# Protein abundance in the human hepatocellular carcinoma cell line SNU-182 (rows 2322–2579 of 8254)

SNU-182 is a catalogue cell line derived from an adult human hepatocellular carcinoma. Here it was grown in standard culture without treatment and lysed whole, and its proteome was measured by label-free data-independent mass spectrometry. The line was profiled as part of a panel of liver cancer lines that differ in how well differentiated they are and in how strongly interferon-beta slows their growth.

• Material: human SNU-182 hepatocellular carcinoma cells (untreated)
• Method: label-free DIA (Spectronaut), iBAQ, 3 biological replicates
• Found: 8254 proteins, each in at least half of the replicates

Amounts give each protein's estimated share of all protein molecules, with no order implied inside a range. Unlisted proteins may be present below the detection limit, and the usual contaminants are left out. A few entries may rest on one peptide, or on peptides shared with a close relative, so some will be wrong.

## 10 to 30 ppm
• AATF (Protein AATF)
• ABI2 (Abl interactor 2)
• ACOT1 (Acyl-coenzyme A thioesterase 1)
• ACOX1 (Peroxisomal acyl-coenzyme A oxidase 1)
• ADA (Adenosine deaminase)
• ADD3 (Gamma-adducin)
• ADPGK (ADP-dependent glucokinase)
• AGTRAP (Type-1 angiotensin II receptor-associated protein)
• AKT1S1 (Proline-rich AKT1 substrate 1)
• ALAD (Delta-aminolevulinic acid dehydratase)
• ALDH1A3 (Retinaldehyde dehydrogenase 3)
• ALG5 (Dolichyl-phosphate beta-glucosyltransferase)
• ANXA8 (Annexin A8)
• AP1G1 (AP-1 complex subunit gamma-1)
• AP2A2 (AP-2 complex subunit alpha-2)
• ARFGAP3 (ADP-ribosylation factor GTPase-activating protein 3)
• ARMC1 (Armadillo repeat-containing protein 1)
• ASPSCR1 (Tether containing UBX domain for GLUT4)
• ATL2 (Atlastin-2)
• ATP5IF1 (ATPase inhibitor, mitochondrial)
• ATP6V1B2 (V-type proton ATPase subunit B, brain isoform)
• BAIAP2 (BAR/IMD domain-containing adapter protein 2)
• BCKDK (Branched-chain alpha-ketoacid dehydrogenase kinase)
• BCL2L1 (Bcl-2-like protein 1)
• BNIP1 (Vesicle transport protein SEC20)
• BPNT2 (Golgi-resident adenosine 3',5'-bisphosphate 3'-phosphatase)
• C8orf33 (UPF0488 protein C8orf33)
• CARS2 (Probable cysteine--tRNA ligase, mitochondrial)
• CD47 (Leukocyte surface antigen CD47)
• CDC27 (Cell division cycle protein 27 homolog)
• CDH2 (Cadherin-2)
• CERS2 (Ceramide synthase 2)
• CHCHD6 (MICOS complex subunit MIC25)
• CLPTM1 (Putative lipid scramblase CLPTM1)
• CLPTM1L (Lipid scramblase CLPTM1L)
• CMC2 (COX assembly mitochondrial protein 2 homolog)
• CMSS1 (Protein CMSS1)
• CPD (Carboxypeptidase D)
• CPNE8 (Copine-8)
• CPSF3 (Cleavage and polyadenylation specificity factor subunit 3)
• CPT2 (Carnitine O-palmitoyltransferase 2, mitochondrial)
• CSNK1D (Casein kinase I isoform delta)
• CST3 (Cystatin-C)
• CTSA (Lysosomal protective protein)
• CUL5 (Cullin-5)
• CYB5A (Cytochrome b5)
• DCK (Deoxycytidine kinase)
• DDX39A (ATP-dependent RNA helicase DDX39A)
• DHX30 (ATP-dependent RNA helicase DHX30)
• DNAJB6 (DnaJ homolog subfamily B member 6)
• DNMT3A (DNA (cytosine-5)-methyltransferase 3A)
• DNPEP (Aspartyl aminopeptidase)
• DPYSL4 (Dihydropyrimidinase-related protein 4)
• ECPAS (Proteasome adapter and scaffold protein ECM29)
• EFEMP1 (EGF-containing fibulin-like extracellular matrix protein 1)
• EIF2B4 (Translation initiation factor eIF2B subunit delta)
• EIF2B5 (Translation initiation factor eIF2B subunit epsilon)
• EIF4E2 (Eukaryotic translation initiation factor 4E type 2)
• EMC3 (ER membrane protein complex subunit 3)
• EPB41L2 (Band 4.1-like protein 2)
• EPN1 (Epsin-1)
• EPPK1 (Epiplakin)
• ERAP1 (Endoplasmic reticulum aminopeptidase 1)
• EXOC3 (Exocyst complex component 3)
• EXOSC5 (Exosome complex component RRP46)
• EXOSC8 (Exosome complex component RRP43)
• FKBP5 (Peptidyl-prolyl cis-trans isomerase FKBP5)
• FN3K (Fructosamine-3-kinase)
• FNBP1L (Formin-binding protein 1-like)
• FYTTD1 (UAP56-interacting factor)
• GAPVD1 (GTPase-activating protein and VPS9 domain-containing protein 1)
• GATAD2B (Transcriptional repressor p66-beta)
• GGH (Gamma-glutamyl hydrolase)
• GNB1L (Guanine nucleotide-binding protein subunit beta-like protein 1)
• GNE (Bifunctional UDP-N-acetylglucosamine 2-epimerase/N-acetylmannosamine kinase)
• GPX4 (Phospholipid hydroperoxide glutathione peroxidase GPX4)
• GSK3B (Glycogen synthase kinase-3 beta)
• GSKIP (GSK3B-interacting protein)
• GSR (Glutathione reductase, mitochondrial)
• GTF2B (Transcription initiation factor IIB)
• GYS1 (Glycogen [starch] synthase, muscle)
• HAX1 (HCLS1-associated protein X-1)
• HDAC2 (Histone deacetylase 2)
• HDGFL2 (Hepatoma-derived growth factor-related protein 2)
• HEMK2 (Methyltransferase HEMK2)
• HIBCH (3-hydroxyisobutyryl-CoA hydrolase, mitochondrial)
• HMGCS2 (Hydroxymethylglutaryl-CoA synthase, mitochondrial)
• HMGN4 (High mobility group nucleosome-binding domain-containing protein 4)
• HNMT (Histamine N-methyltransferase)
• HSPA12A (Heat shock 70 kDa protein 12A)
• IGF2 (Insulin-like growth factor 2)
• IMP3 (U3 small nucleolar ribonucleoprotein protein IMP3)
• IMUP (Immortalization up-regulated protein)
• ITGAV (Integrin alpha-V)
• KATNA1 (Katanin p60 ATPase-containing subunit A1)
• KIAA1143 (Uncharacterized protein KIAA1143)
• KLC2 (Kinesin light chain 2)
• KLK6 (Kallikrein-6)
• LAMTOR2 (Ragulator complex protein LAMTOR2)
• LAMTOR3 (Ragulator complex protein LAMTOR3)
• LAS1L (Ribosomal biogenesis protein LAS1L)
• LCMT1 (Leucine carboxyl methyltransferase 1)
• LGALS3BP (Galectin-3-binding protein)
• LRRFIP1 (Leucine-rich repeat flightless-interacting protein 1)
• LSM5 (U6 snRNA-associated Sm-like protein LSm5)
• LUC7L3 (Luc7-like protein 3)
• MAP1S (Microtubule-associated protein 1S)
• MAP7D1 (MAP7 domain-containing protein 1)
• METAP1 (Methionine aminopeptidase 1)
• MFAP1 (Microfibrillar-associated protein 1)
• MGP (Matrix Gla protein)
• MMGT1 (ER membrane protein complex subunit 5)
• MMP14 (Matrix metalloproteinase-14)
• MOB4 (MOB-like protein phocein)
• MORF4L2 (Mortality factor 4-like protein 2)
• MOV10 (Helicase MOV-10)
• MRFAP1 (MORF4 family-associated protein 1)
• MRPL28 (Large ribosomal subunit protein bL28m)
• MRPL34 (Large ribosomal subunit protein bL34m)
• MRPL40 (Large ribosomal subunit protein mL40)
• MRPL44 (Large ribosomal subunit protein mL44)
• MRPL46 (Large ribosomal subunit protein mL46)
• MRPL53 (Large ribosomal subunit protein mL53)
• MRPL9 (Large ribosomal subunit protein bL9m)
• MRPS14 (Small ribosomal subunit protein uS14m)
• MRPS25 (Small ribosomal subunit protein mS25)
• MRPS26 (Small ribosomal subunit protein mS26)
• MTA2 (Metastasis-associated protein MTA2)
• MYEF2 (Myelin expression factor 2)
• NCBP1 (Nuclear cap-binding protein subunit 1)
• NDC1 (Nucleoporin NDC1)
• NDUFA9 (NADH dehydrogenase [ubiquinone] 1 alpha subcomplex subunit 9, mitochondrial)
• NDUFAB1 (Acyl carrier protein, mitochondrial)
• NFS1 (Cysteine desulfurase)
• NHLRC2 (NHL repeat-containing protein 2)
• NKAP (NF-kappa-B-activating protein)
• NOB1 (RNA-binding protein NOB1)
• NOL10 (Nucleolar protein 10)
• NPEPL1 (Probable aminopeptidase NPEPL1)
• NRDC (Nardilysin)
• NT5DC2 (5'-nucleotidase domain-containing protein 2)
• NUBP1 (Cytosolic Fe-S cluster assembly factor NUBP1)
• NUBP2 (Cytosolic Fe-S cluster assembly factor NUBP2)
• NUCB2 (Nucleobindin-2)
• NUDCD3 (NudC domain-containing protein 3)
• NUDT4 (Diphosphoinositol polyphosphate phosphohydrolase 2)
• NUMA1 (Nuclear mitotic apparatus protein 1)
• NUP214 (Nuclear pore complex protein Nup214)
• ORC4 (Origin recognition complex subunit 4)
• ORMDL2 (ORM1-like protein 2)
• P3H2 (Prolyl 3-hydroxylase 2)
• PAAF1 (Proteasomal ATPase-associated factor 1)
• PAF1 (RNA polymerase II-associated factor 1 homolog)
• PALM (Paralemmin-1)
• PALM2AKAP2 (PALM2-AKAP2 fusion protein)
• PAM16 (Mitochondrial import inner membrane translocase subunit TIM16)
• PDCD2L (Programmed cell death protein 2-like)
• PELP1 (Proline-, glutamic acid- and leucine-rich protein 1)
• PES1 (Pescadillo homolog)
• PIH1D1 (PIH1 domain-containing protein 1)
• PLRG1 (Pleiotropic regulator 1)
• POLR2H (DNA-directed RNA polymerases I, II, and III subunit RPABC3)
• PPM1A (Protein phosphatase 1A)
• PPM1B (Protein phosphatase 1B)
• PPM1H (Protein phosphatase 1H)
• PRCP (Lysosomal Pro-X carboxypeptidase)
• PRKAG1 (5'-AMP-activated protein kinase subunit gamma-1)
• PRR15 (Proline-rich protein 15)
• RAB34 (Ras-related protein Rab-34)
• RABGGTA (Geranylgeranyl transferase type-2 subunit alpha)
• RABIF (Guanine nucleotide exchange factor MSS4)
• RAD18 (E3 ubiquitin-protein ligase RAD18)
• RAVER1 (Ribonucleoprotein PTB-binding 1)
• RBM10 (RNA-binding protein 10)
• RBM17 (Splicing factor 45)
• RBM34 (RNA-binding protein 34)
• RBM42 (RNA-binding protein 42)
• RBP1 (Retinol-binding protein 1)
• RCC1L (RCC1-like G exchanging factor-like protein)
• RDH13 (Retinol dehydrogenase 13)
• RIPK2 (Receptor-interacting serine/threonine-protein kinase 2)
• RMDN1 (Regulator of microtubule dynamics protein 1)
• RMDN3 (Regulator of microtubule dynamics protein 3)
• ROCK2 (Rho-associated protein kinase 2)
• RP2 (Protein XRP2)
• RPL7L1 (Ribosomal protein uL30-like)
• RPS19BP1 (Active regulator of SIRT1)
• RRAS2 (Ras-related protein R-Ras2)
• RRP12 (RRP12-like protein)
• RRS1 (Ribosome biogenesis regulatory protein homolog)
• RUFY1 (RUN and FYVE domain-containing protein 1)
• RUNX2 (Runt-related transcription factor 2)
• SART1 (U4/U6.U5 tri-snRNP-associated protein 1)
• SCAMP4 (Secretory carrier-associated membrane protein 4)
• SCYL1 (N-terminal kinase-like protein)
• SDC2 (Syndecan-2)
• SEC23B (Protein transport protein Sec23B)
• SEC24A (Protein transport protein Sec24A)
• SHTN1 (Shootin-1)
• SLC16A1 (Monocarboxylate transporter 1)
• SMAD2 (Mothers against decapentaplegic homolog 2)
• SMARCE1 (SWI/SNF-related matrix-associated actin-dependent regulator of chromatin subfamily E member 1)
• SMC4 (Structural maintenance of chromosomes protein 4)
• SNAPIN (SNARE-associated protein Snapin)
• SNX17 (Sorting nexin-17)
• SNX27 (Sorting nexin-27)
• SOX13 (Transcription factor SOX-13)
• SPATS2L (SPATS2-like protein)
• SPC24 (Kinetochore protein Spc24)
• SPPL2C (Signal peptide peptidase-like 2C)
• SRA1 (Steroid receptor RNA activator 1)
• SRFBP1 (Serum response factor-binding protein 1)
• SSU72 (RNA polymerase II subunit A C-terminal domain phosphatase SSU72)
• STRN (Striatin)
• STX16 (Syntaxin-16)
• STX5 (Syntaxin-5)
• STXBP3 (Syntaxin-binding protein 3)
• SUPT6H (Transcription elongation factor SPT6)
• SYNGR2 (Synaptogyrin-2)
• TACO1 (Translational activator of cytochrome c oxidase 1)
• TARS3 (Threonine--tRNA ligase 2, cytoplasmic)
• TATDN1 (Deoxyribonuclease TATDN1)
• TBC1D13 (TBC1 domain family member 13)
• TBCD (Tubulin-specific chaperone D)
• TCEAL4 (Transcription elongation factor A protein-like 4)
• THUMPD3 (tRNA (guanine(6)-N(2))-methyltransferase THUMP3)
• TIMM10 (Mitochondrial import inner membrane translocase subunit Tim10)
• TMEM106B (Transmembrane protein 106B)
• TMEM126A (Transmembrane protein 126A)
• TMEM230 (Transmembrane protein 230)
• TMEM263 (Transmembrane protein 263)
• TOM1 (Target of Myb1 membrane trafficking protein)
• TOR1AIP1 (Torsin-1A-interacting protein 1)
• TOR1AIP2 (Torsin-1A-interacting protein 2)
• TP53BP1 (TP53-binding protein 1)
• TPMT (Thiopurine S-methyltransferase)
• TPRKB (EKC/KEOPS complex subunit TPRKB)
• TRMT1 (tRNA (guanine(26)-N(2))-dimethyltransferase)
• TST (Thiosulfate sulfurtransferase)
• TUSC2 (Tumor suppressor candidate 2)
• UBE2R2 (Ubiquitin-conjugating enzyme E2 R2)
• UBXN4 (UBX domain-containing protein 4)
• UCK2 (Uridine-cytidine kinase 2)
• USP39 (Ubiquitin carboxyl-terminal hydrolase 39)
• UTP18 (U3 small nucleolar RNA-associated protein 18 homolog)
• VKORC1 (Vitamin K epoxide reductase complex subunit 1)
• VMA21 (Vacuolar ATPase assembly integral membrane protein VMA21)
• VSNL1 (Visinin-like protein 1)
• WASL (Actin nucleation-promoting factor WASL)
• WBP11 (WW domain-binding protein 11)
• WDR44 (WD repeat-containing protein 44)
• WDR55 (WD repeat-containing protein 55)
• XPOT (Exportin-T)
• YIPF5 (Protein YIPF5)
• ZC3H14 (Zinc finger CCCH domain-containing protein 14)
• ZC3HAV1 (Zinc finger CCCH-type antiviral protein 1)
• ZNF692 (Zinc finger protein 692)
• ZPR1 (Zinc finger protein ZPR1)